**Proteins co-immunoprecipitated with DDX5 from uninfected human HCT116 colorectal cancer cells**

DDX5 is a DEAD-box RNA helicase that works in splicing, transcription, ribosome biogenesis and microRNA processing, and is mostly nuclear in uninfected cells. Endogenous DDX5 was immunoprecipitated with a rabbit antibody from lysates of mock-infected HCT116 colorectal carcinoma cells, and the bound proteins were compared with those from a non-specific rabbit IgG pull-down. Lysates were treated with DNase but not RNase, so proteins can come down through shared RNA as well as by direct binding.

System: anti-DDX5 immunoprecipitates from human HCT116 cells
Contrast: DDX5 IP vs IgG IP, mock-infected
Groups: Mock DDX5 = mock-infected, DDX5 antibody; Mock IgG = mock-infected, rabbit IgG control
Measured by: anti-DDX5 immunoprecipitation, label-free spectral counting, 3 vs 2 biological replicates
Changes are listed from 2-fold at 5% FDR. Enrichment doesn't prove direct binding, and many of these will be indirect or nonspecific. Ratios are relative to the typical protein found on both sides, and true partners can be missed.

Of 799 proteins compared, 191 were enriched.

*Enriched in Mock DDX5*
HNRNPU (Heterogeneous nuclear ribonucleoprotein U) [Q00839]: 2.4-fold, 3/3 agree.

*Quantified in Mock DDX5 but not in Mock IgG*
DDX5 (Probable ATP-dependent RNA helicase DDX5) [P17844]: 3/3 replicates; DDX21 (Nucleolar RNA helicase 2) [Q9NR30]: 3/3 replicates; RPL6 (Large ribosomal subunit protein eL6) [Q02878]: 3/3 replicates; PNPT1 (Polyribonucleotide nucleotidyltransferase 1, mitochondrial) [Q8TCS8]: 3/3 replicates; RPL35 (Large ribosomal subunit protein uL29) [P42766]: 3/3 replicates; NOP56 (Nucleolar protein 56) [O00567]: 3/3 replicates; RPL13A (Large ribosomal subunit protein uL13) [P40429]: 3/3 replicates; MKI67 (Proliferation marker protein Ki-67) [P46013]: 3/3 replicates; SRRM2 (Serine/arginine repetitive matrix protein 2) [Q9UQ35]: 3/3 replicates; RPL36 (Large ribosomal subunit protein eL36) [Q9Y3U8]: 3/3 replicates; RPL21 (Large ribosomal subunit protein eL21) [P46778]: 3/3 replicates; RSL1D1 (Ribosomal L1 domain-containing protein 1) [O76021]: 3/3 replicates; SRRM1 (Serine/arginine repetitive matrix protein 1) [Q8IYB3]: 3/3 replicates; RPLP2 (Large ribosomal subunit protein P2) [P05387]: 3/3 replicates; NOP2 (28S rRNA (cytosine(4447)-C(5))-methyltransferase) [P46087]: 3/3 replicates; NAT10 (RNA cytidine acetyltransferase) [Q9H0A0]: 3/3 replicates; DDX24 (ATP-dependent RNA helicase DDX24) [Q9GZR7]: 3/3 replicates; RPL27 (Large ribosomal subunit protein eL27) [P61353]: 3/3 replicates; RPS9 (Small ribosomal subunit protein uS4) [P46781]: 3/3 replicates; ILF3 (Interleukin enhancer-binding factor 3) [Q12906]: 3/3 replicates; DHX30 (ATP-dependent RNA helicase DHX30) [Q7L2E3]: 3/3 replicates; RACK1 (Small ribosomal subunit protein RACK1) [P63244]: 3/3 replicates; HP1BP3 (Heterochromatin protein 1-binding protein 3) [Q5SSJ5]: 3/3 replicates; PDCD11 (Protein RRP5 homolog) [Q14690]: 3/3 replicates; RRP1B (Ribosomal RNA processing protein 1 homolog B) [Q14684]: 3/3 replicates; SRP72 (Signal recognition particle subunit SRP72) [O76094]: 3/3 replicates.
LYAR (Cell growth-regulating nucleolar protein) [Q9NX58]: 3/3 replicates; HNRNPUL1 (Heterogeneous nuclear ribonucleoprotein U-like protein 1) [Q9BUJ2]: 3/3 replicates; POP1 (Ribonucleases P/MRP protein subunit POP1) [Q99575]: 3/3 replicates; TOP2A (DNA topoisomerase 2-alpha) [P11388]: 3/3 replicates; RPL5 (Large ribosomal subunit protein uL18) [P46777]: 3/3 replicates; BCLAF1 (Bcl-2-associated transcription factor 1) [Q9NYF8]: 3/3 replicates; RRBP1 (Ribosome-binding protein 1) [Q9P2E9]: 3/3 replicates; TRIP12 (E3 ubiquitin-protein ligase TRIP12) [Q14669]: 3/3 replicates; FASN (Fatty acid synthase) [P49327]: 3/3 replicates; PFKP (ATP-dependent 6-phosphofructokinase, platelet type) [Q01813]: 3/3 replicates; GNL3 (Guanine nucleotide-binding protein-like 3) [Q9BVP2]: 3/3 replicates; MATR3 (Matrin-3) [P43243]: 3/3 replicates; YBX3 (Y-box-binding protein 3) [P16989]: 3/3 replicates; PABPC4 (Polyadenylate-binding protein 4) [Q13310]: 3/3 replicates; FXR1 (RNA-binding protein FXR1) [P51114]: 3/3 replicates; IGF2BP3 (Insulin-like growth factor 2 mRNA-binding protein 3) [O00425]: 3/3 replicates; SRSF3 (Serine/arginine-rich splicing factor 3) [P84103]: 3/3 replicates; NOP58 (Nucleolar protein 58) [Q9Y2X3]: 3/3 replicates; U2AF1 (Splicing factor U2AF 35 kDa subunit) [Q01081]: 3/3 replicates; COPA (Coatomer subunit alpha) [P53621]: 3/3 replicates; U2AF2 (Splicing factor U2AF 65 kDa subunit) [P26368]: 3/3 replicates; LRPPRC (Leucine-rich PPR motif-containing protein, mitochondrial) [P42704]: 3/3 replicates; LUC7L2 (Putative RNA-binding protein Luc7-like 2) [Q9Y383]: 3/3 replicates; EPRS1 (Bifunctional glutamate/proline--tRNA ligase) [P07814]: 3/3 replicates; RRP12 (RRP12-like protein) [Q5JTH9]: 3/3 replicates; SRPK1 (SRSF protein kinase 1) [Q96SB4]: 3/3 replicates.
NOC3L (Nucleolar complex protein 3 homolog) [Q8WTT2]: 3/3 replicates; HSPA1A/HSPA1B (Heat shock 70 kDa protein 1A) [P0DMV8]: 3/3 replicates; MYBBP1A (Myb-binding protein 1A) [Q9BQG0]: 3/3 replicates; MRPS22 (Small ribosomal subunit protein mS22) [P82650]: 3/3 replicates; RBM28 (RNA-binding protein 28) [Q9NW13]: 3/3 replicates; PUF60 (Poly(U)-binding-splicing factor PUF60) [Q9UHX1]: 3/3 replicates; THRAP3 (Thyroid hormone receptor-associated protein 3) [Q9Y2W1]: 3/3 replicates; ATP2A2 (Sarcoplasmic/endoplasmic reticulum calcium ATPase 2) [P16615]: 3/3 replicates; TUFM (Elongation factor Tu, mitochondrial) [P49411]: 3/3 replicates; DYNC1H1 (Cytoplasmic dynein 1 heavy chain 1) [Q14204]: 3/3 replicates; CCDC86 (Coiled-coil domain-containing protein 86) [Q9H6F5]: 3/3 replicates; DHX15 (ATP-dependent RNA helicase DHX15) [O43143]: 3/3 replicates; SMARCA5 (SWI/SNF-related matrix-associated actin-dependent regulator of chromatin subfamily A member 5) [O60264]: 3/3 replicates; LARP1 (La-related protein 1) [Q6PKG0]: 3/3 replicates; SRP68 (Signal recognition particle subunit SRP68) [Q9UHB9]: 3/3 replicates; NOP16 (Nucleolar protein 16) [Q9Y3C1]: 3/3 replicates; RBM39 (RNA-binding protein 39) [Q14498]: 3/3 replicates; NUMA1 (Nuclear mitotic apparatus protein 1) [Q14980]: 3/3 replicates; SRSF5 (Serine/arginine-rich splicing factor 5) [Q13243]: 3/3 replicates; RBM25 (RNA-binding protein 25) [P49756]: 3/3 replicates; MCM7 (DNA replication licensing factor MCM7) [P33993]: 3/3 replicates; HNRNPF (Heterogeneous nuclear ribonucleoprotein F) [P52597]: 3/3 replicates; STAU1 (Double-stranded RNA-binding protein Staufen homolog 1) [O95793]: 3/3 replicates; RPL38 (Large ribosomal subunit protein eL38) [P63173]: 3/3 replicates; NSUN2 (RNA cytosine C(5)-methyltransferase NSUN2) [Q08J23]: 3/3 replicates; PRPF40A (Pre-mRNA-processing factor 40 homolog A) [O75400]: 3/3 replicates.
CAVIN1 (Caveolae-associated protein 1) [Q6NZI2]: 3/3 replicates; RPS25 (Small ribosomal subunit protein eS25) [P62851]: 3/3 replicates; MRPS9 (Small ribosomal subunit protein uS9m) [P82933]: 3/3 replicates; UQCRC2 (Cytochrome b-c1 complex subunit 2, mitochondrial) [P22695]: 3/3 replicates; RRS1 (Ribosome biogenesis regulatory protein homolog) [Q15050]: 3/3 replicates; ERH (Enhancer of rudimentary homolog) [P84090]: 3/3 replicates; UHRF1 (E3 ubiquitin-protein ligase UHRF1) [Q96T88]: 3/3 replicates; ATP1A1 (Sodium/potassium-transporting ATPase subunit alpha-1) [P05023]: 3/3 replicates; BMS1 (Ribosome biogenesis protein BMS1 homolog) [Q14692]: 3/3 replicates; RPL9 (Large ribosomal subunit protein uL6) [P32969]: 3/3 replicates; DDX18 (ATP-dependent RNA helicase DDX18) [Q9NVP1]: 3/3 replicates; TUBA1C (Tubulin alpha-1C chain) [Q9BQE3]: 3/3 replicates; DDX10 (Probable ATP-dependent RNA helicase DDX10) [Q13206]: 3/3 replicates; EBNA1BP2 (Probable rRNA-processing protein EBP2) [Q99848]: 3/3 replicates; PGAM5 (Serine/threonine-protein phosphatase PGAM5, mitochondrial) [Q96HS1]: 3/3 replicates; NOM1 (Nucleolar MIF4G domain-containing protein 1) [Q5C9Z4]: 3/3 replicates; KRR1 (KRR1 small subunit processome component homolog) [Q13601]: 3/3 replicates; DDX17 (Probable ATP-dependent RNA helicase DDX17) [Q92841]: 3/3 replicates; SYNCRIP (Heterogeneous nuclear ribonucleoprotein Q) [O60506]: 3/3 replicates; EEF1G (Elongation factor 1-gamma) [P26641]: 3/3 replicates; PRPF8 (Pre-mRNA-processing-splicing factor 8) [Q6P2Q9]: 3/3 replicates; DNAJC9 (DnaJ homolog subfamily C member 9) [Q8WXX5]: 3/3 replicates; SPATS2L (SPATS2-like protein) [Q9NUQ6]: 3/3 replicates; CCT4 (T-complex protein 1 subunit delta) [P50991]: 3/3 replicates; MOV10 (Helicase MOV-10) [Q9HCE1]: 3/3 replicates; PPAN (Suppressor of SWI4 1 homolog) [Q9NQ55]: 3/3 replicates.
IGF2BP2 (Insulin-like growth factor 2 mRNA-binding protein 2) [Q9Y6M1]: 3/3 replicates; SNRNP200 (U5 small nuclear ribonucleoprotein 200 kDa helicase) [O75643]: 3/3 replicates; UPF1 (Regulator of nonsense transcripts 1) [Q92900]: 3/3 replicates; PARP1 (Poly [ADP-ribose] polymerase 1) [P09874]: 3/3 replicates; GNL2 (Nucleolar GTP-binding protein 2) [Q13823]: 3/3 replicates; UQCRC1 (Cytochrome b-c1 complex subunit 1, mitochondrial) [P31930]: 3/3 replicates; CCT3 (T-complex protein 1 subunit gamma) [P49368]: 3/3 replicates; TCP1 (T-complex protein 1 subunit alpha) [P17987]: 3/3 replicates; RPL22L1 (Ribosomal protein eL22-like) [Q6P5R6]: 3/3 replicates; RARS1 (Arginine--tRNA ligase, cytoplasmic) [P54136]: 3/3 replicates; GTPBP4 (GTP-binding protein 4) [Q9BZE4]: 3/3 replicates; NHP2 (H/ACA ribonucleoprotein complex subunit 2) [Q9NX24]: 3/3 replicates; NIFK (MKI67 FHA domain-interacting nucleolar phosphoprotein) [Q9BYG3]: 3/3 replicates; CCDC137 (Coiled-coil domain-containing protein 137) [Q6PK04]: 3/3 replicates; DDX56 (Probable ATP-dependent RNA helicase DDX56) [Q9NY93]: 3/3 replicates; DDX47 (Probable ATP-dependent RNA helicase DDX47) [Q9H0S4]: 3/3 replicates; FTSJ3 (pre-rRNA 2'-O-ribose RNA methyltransferase FTSJ3) [Q8IY81]: 3/3 replicates; TSR1 (Pre-rRNA-processing protein TSR1 homolog) [Q2NL82]: 3/3 replicates; AP3D1 (AP-3 complex subunit delta-1) [O14617]: 3/3 replicates; GTF3C3 (General transcription factor 3C polypeptide 3) [Q9Y5Q9]: 3/3 replicates; GTF3C1 (General transcription factor 3C polypeptide 1) [Q12789]: 3/3 replicates; BRIX1 (Ribosome biogenesis protein BRX1 homolog) [Q8TDN6]: 3/3 replicates; TRA2B (Transformer-2 protein homolog beta) [P62995]: 3/3 replicates; SDAD1 (Protein SDA1 homolog) [Q9NVU7]: 3/3 replicates; DDX52 (Probable ATP-dependent RNA helicase DDX52) [Q9Y2R4]: 3/3 replicates; RPSA (Small ribosomal subunit protein uS2) [P08865]: 3/3 replicates.
MARS1 (Methionine--tRNA ligase, cytoplasmic) [P56192]: 3/3 replicates; LUC7L3 (Luc7-like protein 3) [O95232]: 3/3 replicates; CCT6A (T-complex protein 1 subunit zeta) [P40227]: 3/3 replicates; SMN1 (Survival motor neuron protein) [Q16637]: 3/3 replicates; POLR1C (DNA-directed RNA polymerases I and III subunit RPAC1) [O15160]: 3/3 replicates; DKC1 (H/ACA ribonucleoprotein complex subunit DKC1) [O60832]: 3/3 replicates; RPL22 (Large ribosomal subunit protein eL22) [P35268]: 3/3 replicates; SLTM (SAFB-like transcription modulator) [Q9NWH9]: 3/3 replicates; PES1 (Pescadillo homolog) [O00541]: 3/3 replicates; EIF4G1 (Eukaryotic translation initiation factor 4 gamma 1) [Q04637]: 3/3 replicates; EIF5B (Eukaryotic translation initiation factor 5B) [O60841]: 3/3 replicates; RFC1 (Replication factor C subunit 1) [P35251]: 3/3 replicates; DARS1 (Aspartate--tRNA ligase, cytoplasmic) [P14868]: 3/3 replicates; KRI1 (Protein KRI1 homolog) [Q8N9T8]: 3/3 replicates; MRPS18B (Small ribosomal subunit protein mS40) [Q9Y676]: 3/3 replicates; PTCD3 (Small ribosomal subunit protein mS39) [Q96EY7]: 3/3 replicates; NOL10 (Nucleolar protein 10) [Q9BSC4]: 3/3 replicates; MRPL11 (Large ribosomal subunit protein uL11m) [Q9Y3B7]: 3/3 replicates; MRPS34 (Small ribosomal subunit protein mS34) [P82930]: 3/3 replicates; SART1 (U4/U6.U5 tri-snRNP-associated protein 1) [O43290]: 3/3 replicates; CEBPZ (CCAAT/enhancer-binding protein zeta) [Q03701]: 3/3 replicates; FAU (Ubiquitin-like FUBI-ribosomal protein eS30 fusion protein) [P62861]: 3/3 replicates; RCN2 (Reticulocalbin-2) [Q14257]: 3/3 replicates; FIP1L1 (Pre-mRNA 3'-end-processing factor FIP1) [Q6UN15]: 3/3 replicates; MCM2 (DNA replication licensing factor MCM2) [P49736]: 3/3 replicates; FXR2 (RNA-binding protein FXR2) [P51116]: 3/3 replicates.
COPB1 (Coatomer subunit beta) [P53618]: 3/3 replicates; SRSF9 (Serine/arginine-rich splicing factor 9) [Q13242]: 3/3 replicates; SFXN1 (Sideroflexin-1) [Q9H9B4]: 3/3 replicates; MRPL15 (Large ribosomal subunit protein uL15m) [Q9P015]: 3/3 replicates; SPATS2 (Spermatogenesis-associated serine-rich protein 2) [Q86XZ4]: 3/3 replicates; DHX37 (Probable ATP-dependent RNA helicase DHX37) [Q8IY37]: 3/3 replicates; XRN2 (5'-3' exoribonuclease 2) [Q9H0D6]: 3/3 replicates; PPIG (Peptidyl-prolyl cis-trans isomerase G) [Q13427]: 3/3 replicates; NOB1 (RNA-binding protein NOB1) [Q9ULX3]: 3/3 replicates; ELAVL1 (ELAV-like protein 1) [Q15717]: 3/3 replicates; PRPF6 (Pre-mRNA-processing factor 6) [O94906]: 3/3 replicates; RPF2 (Ribosome production factor 2 homolog) [Q9H7B2]: 3/3 replicates; MSH6 (DNA mismatch repair protein Msh6) [P52701]: 3/3 replicates; RBM34 (RNA-binding protein 34) [P42696]: 3/3 replicates; GCN1 (Stalled ribosome sensor GCN1) [Q92616]: 3/3 replicates; IARS1 (Isoleucine--tRNA ligase, cytoplasmic) [P41252]: 3/3 replicates; SAP18 (Histone deacetylase complex subunit SAP18) [O00422]: 3/3 replicates; MRPS31 (Small ribosomal subunit protein mS31) [Q92665]: 3/3 replicates; FNBP4 (Formin-binding protein 4) [Q8N3X1]: 3/3 replicates; PSMD3 (26S proteasome non-ATPase regulatory subunit 3) [O43242]: 3/3 replicates; ABCF2 (ATP-binding cassette sub-family F member 2) [Q9UG63]: 3/3 replicates; EIF6 (Eukaryotic translation initiation factor 6) [P56537]: 3/3 replicates; GEMIN4 (Gem-associated protein 4) [P57678]: 3/3 replicates; LLPH (Protein LLP homolog) [Q9BRT6]: 3/3 replicates; KARS1 (Lysine--tRNA ligase) [Q15046]: 3/3 replicates; NOP14 (Nucleolar protein 14) [P78316]: 3/3 replicates.
CAND1 (Cullin-associated NEDD8-dissociated protein 1) [Q86VP6]: 3/3 replicates; ESF1 (ESF1 homolog) [Q9H501]: 3/3 replicates; SMARCC1 (SWI/SNF complex subunit SMARCC1) [Q92922]: 3/3 replicates; CTCF (Transcriptional repressor CTCF) [P49711]: 3/3 replicates; TRIM25 (E3 ubiquitin/ISG15 ligase TRIM25) [Q14258]: 3/3 replicates; CTNND1 (Catenin delta-1) [O60716]: 3/3 replicates; ACIN1 (Apoptotic chromatin condensation inducer in the nucleus) [Q9UKV3]: 3/3 replicates; DDX39A (ATP-dependent RNA helicase DDX39A) [O00148]: 3/3 replicates.

Besides DDX5 itself, the enriched proteins are dominated by nucleolar ribosome-biogenesis factors such as DDX21, NOP56, GNL2 and RSL1D1, by large-subunit ribosomal proteins, and by the SR-related splicing proteins SRRM1 and SRRM2, which fits DDX5's roles in rRNA processing and splicing. The mitochondrial exoribonuclease PNPT1 also co-precipitates. HNRNPU is abundant but is also recovered by the control IgG, so its enrichment is modest.